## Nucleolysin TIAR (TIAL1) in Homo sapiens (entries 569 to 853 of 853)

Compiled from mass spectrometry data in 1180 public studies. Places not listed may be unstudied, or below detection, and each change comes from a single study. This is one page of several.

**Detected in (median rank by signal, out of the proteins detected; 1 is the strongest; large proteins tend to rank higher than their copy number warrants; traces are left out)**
  RCC4 cells: rank 2500 of 6300 (1 study)
  breast tumor: rank 2100 of 4600 (5 studies, 1000 to 2900)
  podocytes: rank 1700 of 2900 (1 study)
  iPSC-derived podocytes: rank 1800 of 3400 (1 study)
  Huh7 xenograft tumor (Homo sapiens with Mus musculus): rank 2100 of 4400 (1 study)
  MO3.13 cells: rank 1800 of 3200 (1 study)
  glioblastoma stem cells: rank 1800 of 3400 (1 study)
  neuroepithelial stem cells: rank 1800 of 3200 (1 study)
  carotid artery: rank 1500 of 2200 (1 study)
  NUGC cells: rank 1500 of 2200 (1 study)
  A549 cells (Homo sapiens with Simian adenovirus Y25 with Severe acute respiratory syndrome coronavirus 2): rank 2500 of 6400 (1 study)
  PeTa cells: rank 1900 of 3700 (1 study)
  astrocytes (Homo sapiens with Human immunodeficiency virus 1 with Severe acute respiratory syndrome coronavirus 2): rank 2400 of 5600 (1 study)
  kidney organoids: rank 2000 of 3800 (2 studies, 1900 to 2000)
  Patu-T cells: rank 1700 of 2800 (1 study)
  AGS cells: rank 2300 of 5300 (3 studies, 2100 to 2400)
  lung tumor: rank 2200 of 4700 (5 studies, 1700 to 2800)
  PNT1A cells: rank 2300 of 5300 (1 study)
  T2 cells: rank 2200 of 4700 (1 study)
  2-cell embryo: rank 2500 of 6100 (1 study)
  CD3+ T cells: rank 1800 of 3100 (1 study)
  LNCaP AI cells: rank 2600 of 6700 (1 study)
  RT-112 cells: rank 1600 of 2600 (2 studies, 1500 to 1700)
  A-498 cells: rank 2300 of 5300 (2 studies, 1500 to 3200)
  HK-2 cells: rank 2200 of 4600 (2 studies, 1900 to 2500)
  valve interstitial cells: rank 2800 of 7600 (1 study)
  left ventricle: rank 2300 of 5000 (5 studies, 2000 to 2800)
  frontal lobe: rank 1800 of 2900 (1 study)
  BeWo b30 cells: rank 2100 of 4000 (1 study)
  bone marrow stromal stem cells: rank 2000 of 3700 (1 study)
  Caco-2 cells: rank 2500 of 5700 (4 studies, 1700 to 4700)
  skeletal muscle myotubes: rank 1900 of 3400 (2 studies, 1700 to 2200)
  mesangial cells: rank 2700 of 6800 (1 study)
  nasal mucosa: rank 2100 of 4000 (1 study)
  left ventricle myocardium: rank 1800 of 2800 (1 study)
  WM239A cells: rank 2800 of 7200 (1 study)
  brain microvascular endothelial cells: rank 2300 of 4900 (5 studies, 1200 to 2500)
  mature monocyte-derived dendritic cells (Homo sapiens with human herpesvirus 2): rank 2100 of 3800 (1 study)
  kidney tubulointerstitium: rank 2800 of 6800 (1 study)
  SK-N-SH cells (Homo sapiens with Severe acute respiratory syndrome coronavirus 2): rank 2300 of 4600 (1 study)
  lung adenocarcinoma cells: rank 2800 of 7100 (2 studies, 2500 to 3100)
  KCNR cells: rank 3100 of 8700 (1 study)
  Ewing sarcoma cells: rank 2900 of 7300 (1 study)
  SNU-423 cells: rank 2700 of 6600 (1 study)
  GSC456 glioblastoma stem cells: rank 2800 of 7000 (1 study)
  exocrine pancreas parenchyma: rank 2600 of 5900 (1 study)
  differentiated neurons: rank 1900 of 3200 (1 study)
  astrocytes (Homo sapiens with Severe acute respiratory syndrome coronavirus 2): rank 2500 of 5600 (1 study)
  DAOY cells: rank 2600 of 5900 (2 studies, 2200 to 3100)
  colon mucosa: rank 2200 of 4200 (3 studies, 2100 to 2500)
  left atrium: rank 2500 of 5300 (1 study)
  skeletal muscle: rank 2300 of 4700 (3 studies, 1600 to 3500)
  urothelial tumoroids: rank 2100 of 3800 (1 study)
  adipocytes: rank 2100 of 3700 (2 studies, 1600 to 2600)
  RD cells (Homo sapiens with Enterovirus A71): rank 1800 of 2600 (1 study)
  MCF7-TR cells: rank 1900 of 3100 (1 study)
  2102Ep cells: rank 1900 of 3200 (1 study)
  urothelial cells (Homo sapiens with BK polyomavirus): rank 3000 of 7500 (1 study)
  mature monocyte-derived dendritic cells: rank 2100 of 3800 (1 study)
  breast: rank 2800 of 6600 (2 studies, 1500 to 4100)
  HGEK-16 gingival keratinocytes (Homo sapiens with Aggregatibacter actinomycetemcomitans): rank 2000 of 3300 (1 study)
  stem cell-derived cardiomyocyte aggregates: rank 2200 of 4000 (1 study)
  skin: rank 2100 of 3700 (5 studies, 990 to 2500)
  macrophages: rank 2200 of 3900 (1 study)
  451Lu cells: rank 2200 of 4000 (1 study)
  TT cells: rank 3100 of 8100 (1 study)
  NCH82 cells: rank 1800 of 2600 (1 study)
  lung: rank 2700 of 5800 (3 studies, 1700 to 2800)
  ABC-1 cells: rank 2000 of 3300 (1 study)
  MDA-MB-231-LM2 cells: rank 2600 of 5600 (1 study)
  kidney: rank 2200 of 3800 (4 studies, 1800 to 2500)
  brain: rank 2500 of 5100 (3 studies, 1600 to 3000)
  WaGa cells (Homo sapiens with Merkel cell polyomavirus): rank 2300 of 4200 (1 study)
  Caco-2 cells (Homo sapiens with Severe acute respiratory syndrome coronavirus 2): rank 2500 of 4900 (3 studies, 1600 to 2700)
  paraganglioma: rank 2100 of 3500 (1 study)
  urothelial cells: rank 3100 of 7500 (1 study)
  neutrophils: rank 2000 of 3100 (4 studies, 1600 to 2100)
  LGG275 astrocytoma cells: rank 2600 of 5300 (1 study)
  hepatocytes: rank 2600 of 5200 (1 study)
  white matter: rank 2600 of 5200 (2 studies, 2300 to 2800)
  myocardium: rank 2800 of 6000 (1 study)
  cultured breast cell line: rank 3000 of 6900 (1 study)
  myoblasts: rank 2100 of 3400 (1 study)
  olfactory bulb: rank 1900 of 2700 (1 study)
  kidney cortex: rank 2800 of 6200 (1 study)
  right atrium: rank 2600 of 5200 (2 studies, 2300 to 2900)
  HSMM-C3 cells: rank 2300 of 4100 (1 study)
  pancreatic tumor epithelium: rank 2000 of 3200 (1 study)
  MKL-1 cells (Homo sapiens with Merkel cell polyomavirus): rank 2300 of 3900 (1 study)
  intestinal organoid monolayers (Homo sapiens with microbial community): rank 2900 of 6300 (1 study)
  OCI cells: rank 2000 of 2900 (1 study)
  cervical squamous cell carcinoma cells: rank 2900 of 6300 (1 study)
  SK-MEL-239 cells: rank 2500 of 4700 (1 study)
  blood platelets: rank 2400 of 4100 (1 study)
  renal proximal tubular epithelial cells: rank 3200 of 7500 (1 study)
  cardiac microtissue: rank 2100 of 3300 (1 study)
  HFFF-TERT fibroblasts (Homo sapiens with human cytomegalovirus): rank 2800 of 5800 (1 study)
  adipose tissue mast cells: rank 2000 of 3000 (1 study)
  epidermis of skin equivalent: rank 2200 of 3700 (1 study)
  myoblasts (Homo sapiens with Zika virus): rank 2100 of 3300 (1 study)
  renal proximal tubular epithelial cells (Homo sapiens with BK polyomavirus): rank 3200 of 7500 (1 study)
  liver: rank 2600 of 4900 (15 studies, middle half 2200 to 2900)
  iPSC-derived neural cells: rank 3400 of 8300 (1 study)
  H4 neuroglioma cells: rank 2200 of 3500 (1 study)
  skull: rank 2700 of 5100 (1 study)
  acute myeloid leukemia cells: rank 2500 of 4300 (1 study)
  cerebral cortex: rank 2900 of 5600 (3 studies, 1900 to 3500)
  sensorimotor cortex: rank 2200 of 3200 (1 study)
  CD34+ bone marrow cells: rank 2500 of 4100 (1 study)
  mature monocyte-derived dendritic cells (Homo sapiens with human herpesvirus 1): rank 2400 of 3800 (1 study)
  subcutaneous adipose tissue: rank 2700 of 4800 (2 studies, 2500 to 2900)
  synovial membrane: rank 3300 of 7000 (1 study)
  brainstem: rank 2500 of 4000 (1 study)
  medulloblastoma tumor: rank 3600 of 8300 (1 study)
  iPSC-derived retinal pigment epithelium: rank 3500 of 7600 (1 study)
  HGEK-16 gingival keratinocytes (Homo sapiens with Aggregatibacter aphrophilus): rank 2300 of 3300 (1 study)
  blood neutrophils: rank 2600 of 4300 (5 studies, 1900 to 2800)
  right atrial appendage: rank 2500 of 3900 (1 study)
  hippocampus: rank 2800 of 4800 (1 study)
  teratoma: rank 2400 of 3400 (1 study)
  skull bone marrow: rank 2700 of 4300 (1 study)
  iPSC-derived microglia: rank 3300 of 6700 (2 studies, 2300 to 4400)
  temporal cortex: rank 3000 of 5300 (1 study)
  OKF6/TERT1 cells: rank 2600 of 4100 (1 study)
  stem cell-derived cerebral organoids: rank 3100 of 5600 (1 study)
  bile duct: rank 2800 of 4600 (1 study)
  placenta barrier model: rank 3500 of 7000 (1 study)
  anterior lens capsule: rank 3100 of 5500 (1 study)
  bone marrow mesenchymal stem cells: rank 3200 of 5500 (2 studies, 2300 to 4000)
  cancer cell lines: rank 3600 of 6900 (2 studies, 3000 to 4200)
  HEK293A cells: rank 2900 of 4400 (1 study)
  aortic valve: rank 2700 of 3800 (1 study)
  BT-20 cells: rank 3400 of 6000 (2 studies, 2000 to 4800)
  thoracic aorta: rank 3600 of 6800 (1 study)
  high-grade glioma: rank 3000 of 4600 (1 study)
  retinal pigment epithelium: rank 3800 of 7100 (1 study)
  heart left ventricle: rank 3700 of 6800 (2 studies, 2900 to 4400)
  entorhinal cortex: rank 3100 of 4800 (1 study)
  osteosarcoma cells: rank 3900 of 7100 (1 study)
  osteoblasts: rank 4000 of 7100 (1 study)
  liver spheroids: rank 3600 of 5900 (1 study)
  interventricular septum: rank 3500 of 5400 (1 study)
  patient-derived tumoroids: rank 3800 of 6600 (1 study)
  giant cell tumor of bone cells: rank 4100 of 7000 (1 study)

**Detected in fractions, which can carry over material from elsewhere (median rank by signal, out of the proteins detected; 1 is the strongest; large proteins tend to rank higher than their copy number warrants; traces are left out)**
  KU812 cells, RNA-binding proteome: rank 100 of 1400 (1 study)
  HEK293F cells, nucleus: rank 240 of 5100 (1 study)
  HAP1 cells, nucleus: rank 200 of 2400 (1 study)
  IMR-90 cells, insoluble fraction: rank 390 of 7300 (1 study)
  REH cells, nucleus: rank 170 of 1400 (1 study)
  Jurkat cells, nucleus: rank 210 of 1900 (1 study)
  naive pluripotent stem cells, chromatin: rank 490 of 5600 (1 study)
  KBM-7 cells, chromatin: rank 370 of 3200 (1 study)
  BLaER1 cells, chromatin: rank 590 of 4800 (1 study)
  glioblastoma cells, mitochondria-associated membranes: rank 780 of 7500 (1 study)
  HEK293 cells, Sarkosyl-soluble fraction: rank 530 of 3300 (1 study)
  myotubes, culture medium: rank 450 of 2500 (1 study)
  engineered vascular tissue, ECM-enriched extract (guanidine): rank 810 of 7800 (1 study)
  HEK293 cells, nucleus: rank 340 of 1200 (1 study)
  HCT116 cells, nucleus: rank 570 of 3500 (3 studies, 470 to 860)
  SU-DHL-5 cells, chromatin: rank 590 of 3400 (1 study)
  A549 cells, nucleus: rank 430 of 1500 (1 study)
  P493-6 cells, membranes: rank 590 of 2700 (1 study)
  virions (Zaire ebolavirus with Homo sapiens): rank 650 of 3300 (1 study)
  HEK293T cells, FUS droplets: rank 550 of 2400 (1 study)
  SHEP21N cells, membranes: rank 640 of 3200 (1 study)
  LS1034 cells, culture medium: rank 870 of 5700 (1 study)
  U2OS cells, chromatin: rank 700 of 3600 (2 studies, 490 to 900)
  HEK293 cells, chromatin: rank 790 of 4500 (1 study)
  engineered vascular tissue, soluble extract: rank 1100 of 8100 (1 study)
  kidney organoids, cellular fraction: rank 780 of 4100 (1 study)
  HEK293F cells, sucrose cushion pellet: rank 550 of 2000 (1 study)
  RPE1 cells, chromatin: rank 840 of 4600 (1 study)
  MCF7 cells, extracellular vesicles: rank 640 of 2600 (1 study)
  pancreatic cancer cell lines, nucleus: rank 670 of 2800 (1 study)
  fibroblasts, nucleus: rank 1000 of 6600 (1 study)
  rhabdomyosarcoma cells, membranes: rank 870 of 4500 (1 study)
  RPE1 cells, DNA-protein cross-links: rank 620 of 2200 (1 study)
  U2OS cells, microtubule-enriched residue: rank 710 of 2800 (1 study)
  fibroblasts, nucleus (Homo sapiens with Murine respirovirus): rank 1100 of 6600 (1 study)
  HEK293F cells, cytoplasm: rank 1000 of 5700 (1 study)
  MDA-MB-231 cells, nucleus: rank 930 of 4600 (1 study)
  BEAS-2B cells, nucleus: rank 900 of 3600 (1 study)
  Huh7 cells, nucleus: rank 980 of 4200 (1 study)
  U2OS cells, nucleus: rank 900 of 3100 (1 study)
  pancreatic cancer cell lines, cell surface: rank 980 of 3600 (1 study)
  HEK293 cells, nucleoplasm: rank 1100 of 4000 (1 study)
  kidney organoids, extracellular matrix: rank 1000 of 3500 (1 study)
  HEK293 cells, soluble fraction: rank 1200 of 4200 (1 study)
  foreskin fibroblasts, nucleus: rank 1200 of 4500 (1 study)
  fibroblasts, organelles (Homo sapiens with Murine respirovirus): rank 1600 of 6700 (1 study)
  fibroblasts, organelles: rank 1600 of 6700 (1 study)
  IMR-90 cells, soluble fraction: rank 1900 of 7100 (1 study)

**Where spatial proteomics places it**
  nucleus: U2OS cells, NCI-H1975 cells, NCI-H727 cells, Flp-In 293 cells, HEK293 cells
  nucleosol: HCC827 cells, MCF7 cells, NCI-H322 cells

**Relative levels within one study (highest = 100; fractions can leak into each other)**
  MM6 cells 100, Kasumi-1 cells 83, Mono-Mac-6 cells 79, EOL-1 cells 78, down to MM1 cells 41
  SU.86.86 cells 100, KYSE-270 cells 94, COR-L24 cells 68, TT cells 47
  stromal vascular fraction 100, white adipose tissue 65, adipocytes 41
  Panc 10.05 cells 100, PANC-1 cells 94, SW1990 cells 83, HPAC cells 71, down to AsPC-1 cells 44
  fractions of neural stem cells: nucleus 100, whole 23, cytosol 13
  fractions of MDA-MB-231 cells: blebbisomes 100, small extracellular vesicles 87, motile vesicles 50, large extracellular vesicles 36

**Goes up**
  human A431 epidermoid carcinoma cells | gefitinib (48 h) vs untreated, both with control siRNA | 1.5× (n=3)
  surgically resected breast tissue from patients with triple-negative breast cancer | triple-negative breast tumor vs matched adjacent non-tumor tissue | 2.1× (n=9)
  brain microvessels isolated from post-mortem human cortex | development group (neonates and infants) vs children and adults | 2× (n=10)
  esophageal biopsies from people | active eosinophilic esophagitis vs controls without active disease | 1.5× (n=15)
  urea-soluble insoluble fraction of human HEK293 cells transfected with huntingtin exon 1 constructs | Httex1 72Q vs Httex1 16Q | 12× (n=3)
  urea-soluble insoluble fraction of human HEK293 cells transfected with huntingtin exon 1 constructs | Httex1 72Q-GFP vs GFP alone | 7.8× (n=3)
  human HEK293 cells | formalin fixation vs fresh-frozen, 120 min heat incubation | 4.4× (n=4)
  human HEK293T cells | MG132 vs DMSO in cysteine-free medium | 1.9× (n=4)
  human induced pluripotent stem cells 201B7 vs human dermal fibroblasts HDF1388 in culture | iPSC 201B7 vs parental dermal fibroblasts | 2× (n=3)
  small extracellular vesicles from the supernatant of human iPSC-derived astrocytes | JC polyomavirus infection (day 28) vs mock infection | quantified only in JCPyV D28 (n=4)
  human iPSC-derived cardiomyocytes | day 60 vs day 5 of maturation, cTnC D65A mutant | 5.1× (n=3)
  liver tissue from patients with hepatocellular carcinoma | hepatocellular carcinoma tumor vs adjacent non-tumor tissue | 2× (n=124)
  human MRC-5 lung fibroblast cells | baicalein vs control, both stimulated with TGF-β1 | 1.6× (n=3)
  formalin-fixed paraffin-embedded pancreas tissue from people | acinar cell carcinoma vs normal | 1.6× (n=9)
  formalin-fixed paraffin-embedded pancreas tissue from people | pancreatoblastoma vs normal | 1.7× (n=9)
  full-thickness skin biopsies from leg wounds of healthy older adults | 7 days after wounding vs 1 day after wounding | 1.5× (n=14)
  post-mortem middle temporal lobe grey matter from human donors | early-onset Alzheimer's disease vs age-matched cognitively unimpaired younger controls | 1.6× (n=11)

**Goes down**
  human 22Rv1 prostate cancer cells vs human RWPE-1 benign prostate epithelial cells | 22Rv1 prostate cancer cells vs benign RWPE-1 cells, both in MEM | 1.5× (n=3)
  primary human brain astrocytes cultured from healthy cortical tissue | SARS-CoV-2 infection vs mock | 1.3× (n=3)
  10-week cortical organoids differentiated from human induced pluripotent stem cells vs human induced pluripotent stem cells (UCLiOO017-A-1 line) | cortical organoids (BrainPhys medium) vs undifferentiated iPSCs | 1.9× (n=3)
  normal human dermal fibroblasts cultured in vitro | conversion into adipocyte-like cells vs non-converted fibroblasts | 1.7× (n=6)
  patient-derived GNS166 glioma stem cells cultured as adherent neural stem cell cultures | 5 µM FRB44 vs untreated | 1.7× (n=4)
  patient-derived GNS166 glioma stem cells cultured as adherent neural stem cell cultures | 5 µM FRB56 vs untreated | 1.7× (n=4)
  human HCCLM3 hepatocellular carcinoma cells | TGFB1 (10 ng/mL, 48 h) vs untreated | 2.5× (n=3)
  human induced pluripotent stem cells undergoing hepatogenic differentiation | day 12 of HC3X differentiation vs day 0 undifferentiated | 1.7× (n=4)
  human induced pluripotent stem cells undergoing hepatogenic differentiation | day 20 of HC3X differentiation vs day 0 undifferentiated | 2.3× (n=4)
  H9 human embryonic stem cells differentiating into induced neurons by NGN2 induction | day 4 vs day 0 of neuronal differentiation | 1.3× (n=2)
  H9 human embryonic stem cells differentiating into induced neurons by NGN2 induction | day 6 vs day 0 of neuronal differentiation | 1.6× (n=2)
  human iPSC-derived cells carrying doxycycline-inducible NGN2, cultured feeder-free | day 14 of neuronal induction vs undifferentiated iPSCs | 1.6× (n=3)
  human KOLF2.1J iPSCs differentiated into neurons in culture | day 10 of neuronal differentiation vs undifferentiated iPSCs | 1.5× (n=5)
  human KOLF2.1J iPSCs differentiated into neurons in culture | day 14 of neuronal differentiation vs undifferentiated iPSCs | 1.7× (n=5)
  human KOLF2.1J iPSCs differentiated into neurons in culture | day 21 of neuronal differentiation vs undifferentiated iPSCs | 2.2× (n=5)
  human KOLF2.1J iPSCs differentiated into neurons in culture | day 28 of neuronal differentiation vs undifferentiated iPSCs | 1.9× (n=5)
  human jejunal enteroids derived from adult stem cells | apical-out suspension culture vs Matrigel culture, both in differentiation medium for 6 days | 1.5× (n=4)
  human KM-12 colorectal cancer cells | 100 nM CG-428 (2 h) vs DMSO | 1.7× (n=3)
  RNA-crosslinked protein interphase (OOPS) from human KU812 cells | RUNX1 depletion vs control | 1.9× (n=3)
  human MDA-MB-231 breast cancer cells | palbociclib (7 days) vs DMSO, in serum-containing medium | 1.5× (n=2)
  3D neural stem cell spheroids derived from human SBAD2 iPSCs by neural induction vs human SBAD2 induced pluripotent stem cells | day 21 neural stem cells vs day 0 iPSCs | 1.7× (n=5)
  human ReNcell neural stem cells differentiated into neurons | day 8 vs day 0 of neuronal induction, 3D culture | 1.3× (n=2)
  human ReNcell neural stem cells differentiated into neurons | day 18 vs day 0 of neuronal induction, 3D culture | 1.6× (n=2)
  DNA-cross-linked proteins purified (PxP) from human RPE1 cells | 6 h recovery vs no recovery after 1.75 mM formaldehyde, wild type | 2.5× (n=3)
  XRNAX interphase extracts from KSHV-infected human TREx-BCBL1-RTA cells | lytic reactivation vs latent, both UV-crosslinked | 1.9× (n=2)
  human WI-38 fibroblast cells | aging vs control | 1.4×

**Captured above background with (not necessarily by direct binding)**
  avidin pull-downs of the soluble fraction from human A549 cells | ILS-1 probe vs DMSO | 2.2× (n=6)
  streptavidin pull-downs of biotinylated proteins from human cells expressing APEX constructs | APEX-KCNK3 pull-down vs YFP or empty-vector control | quantified only in APEX-KCNK3 (n=3)
  RNA pull-downs from nuclear extract of human cultured cells | modified AMANZI A RNA pull-down vs sense control RNA pull-down | 39× (n=3)
  RNA pull-downs from nuclear extract of human cultured cells | unmodified AMANZI A RNA pull-down vs sense control RNA pull-down | 27× (n=3)
  RNA pull-downs from nuclear extract of human cultured cells | AMANZI G RNA pull-down vs sense control RNA pull-down | 29× (n=3)
  anti-EZH2 pull-downs from human DIPG007 diffuse midline glioma cells vs anti-IgG control pull-downs from human DIPG007 diffuse midline glioma cells | EZH2 pull-down vs IgG control | quantified only in EZH2 IP (n=3)
  streptavidin pull-downs of biotinylated nuclear proteins from human HCT116 cells | RBM42-APEX2 pull-down vs parental control without APEX2, untreated | 240× (n=3)
  streptavidin pull-downs of biotinylated nuclear proteins from human HCT116 cells | RBM42-APEX2 pull-down vs parental control without APEX2, both etoposide-treated | 320× (n=3)
  biotinylated RNA oligonucleotide pull-downs from nuclear extract of human HEK293 cells | PTBP1 decoy oligonucleotide pull-down vs scrambled oligonucleotide pull-down | 4.2× (n=3)
  poly(A) RNA-bound proteins from mitochondria isolated from 4-thiouridine-labelled human HEK293e cells | UV crosslinked vs non-crosslinked | 60× (n=6)
  streptavidin pull-downs of APEX2-labelled proteins from human HEK293 cells expressing APEX2-fused constructs | wild-type TTP-APEX2 pull-down vs GFP-APEX2 pull-down | 3.4× (n=3)
  acyl-biotin exchange streptavidin pull-downs from human HEK293 cells | hydroxylamine-treated (S-palmitoylated protein enrichment) vs no hydroxylamine control | quantified only in hydroxylamine (n=4)
  streptavidin pull-downs of APEX2-labelled proteins from doxycycline-induced human HEK293T cells expressing APEX2 fusion constructs | wild-type TTP-APEX2 pull-down vs GFP-APEX2 control | 3.8× (n=3)
  2'O-Me RNA antisense affinity purifications from human umbilical vein endothelial cells (HUVEC) lysates | cZNF292 circRNA probe pull-down vs control probe pull-down | 7.6× (n=8)
  streptavidin bead pull-downs from lysate of human INA-6 myeloma cells | probe BG135 pull-down vs control beads | quantified only in probe BG135 (n=3)
  streptavidin bead pull-downs from lysate of human INA-6 myeloma cells | probe BG137 pull-down vs control beads | quantified only in probe BG137 (n=3)
  probe-labelled proteins enriched by NeutrAvidin pull-down from human Jurkat cells | probe 5b (2 µM, 1 h) vs DMSO | 2.1× (n=3)
  RIME pull-downs from human MCF-7 cells | ERα pull-down vs IgG, both DMSO-treated | 2.6× (n=4)
  RIME pull-downs from human MCF-7 cells | ERα pull-down vs IgG, both dTRIM24-treated | 3.5× (n=4)
  RIME pull-downs from human MCF7 cells | anti-ER pull-down vs rabbit IgG, both DMSO-treated | 3.1× (n=4)
  RIME pull-downs from human MCF7 cells | anti-ER pull-down vs rabbit IgG, both Nutlin-treated | 2.6× (n=4)
  immunoprecipitates from human MV4-11 acute myeloid leukemia cells | anti-USP15 IP vs IgG IP, both after mitomycin C | 2.1× (n=3)
  streptavidin bead pull-downs from human ovarian cancer epithelial cell lysate | vA-202 lncRNA pull-down vs beads-only control | quantified only in vA-202 RNA (n=3)
  GFP-Trap pull-downs from human U2OS cells with doxycycline-inducible GFP-FAM111 constructs | GFP-FAM111A wild type with doxycycline vs no doxycycline | 2.6× (n=3)
  anti-GFP pull-downs from human U2OS cells | GFP-TPX2 pull-down vs GFP alone | quantified only in GFP-TPX2 (n=3)
  streptavidin pull-downs of APEX-biotinylated proteins from tetracycline-induced human U2OS cells under sodium arsenate stress | G3BP1-APEX vs NES-APEX pull-down, both with DMSO and arsenate stress | 4.2× (n=3)
  streptavidin pull-downs of APEX-biotinylated proteins from tetracycline-induced human U2OS cells under sodium arsenate stress | G3BP1-APEX vs NES-APEX pull-down, both with QUMA-1 and arsenate stress | 6.5× (n=4)

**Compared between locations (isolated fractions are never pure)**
  Homo sapiens | primary adipocytes vs stromal vascular fraction | 2.2× lower (n=7)
  Homo sapiens cultured cells | nucleus vs cytoplasm in mock-infected cells | 10× higher (n=4)
  laser-capture microdissected formalin-fixed lung tissue from humans | epithelium overlying fibroblastic foci vs IPF alveoli | 6.9× lower (n=11)
  laser-capture microdissected formalin-fixed lung tissue from humans | fibroblastic foci vs IPF alveoli | 26× lower (n=12)
  Homo sapiens foreskin fibroblasts | nuclear vs cytoplasmic fraction, mock-infected | 2× higher (n=3)
  Homo sapiens HEK293F cells | nuclear fraction vs cytoplasmic fraction | 6× higher (n=4)
  Homo sapiens | hepatic stellate cells vs hepatocytes | 3.7× higher (n=3)
  Homo sapiens | HepG2 cells vs PH5CH hepatocytes | 1.5× lower (n=3)
  Homo sapiens iPSC-derived cortical neurons | neurites vs somata, wild-type ZNF804A | 2.3× lower (n=5)
  Homo sapiens | KURAMOCHI vs NIHOVCAR3 cells | 1.8× lower (n=6)
  sorted cells of the IDH1-mutant astrocytoma-derived line LGG275 after growth factor withdrawal | CD44-negative GLAST-negative oligodendrocyte-like cells vs CD44-positive GLAST-positive astrocyte-like cells | 1.7× higher (n=3)
  Homo sapiens | liver sinusoidal endothelial cells vs hepatocytes | 3.9× higher (n=3)
  extracellular vesicles from human MDA-MB-231 breast cancer cells | MoVes vs small EVs | 1.6× lower (n=3)
  human neural stem cells | nucleus vs whole cell input | 3.9× higher (n=4)
  human neural stem cells | nucleus vs cytosol | 7.4× higher (n=4)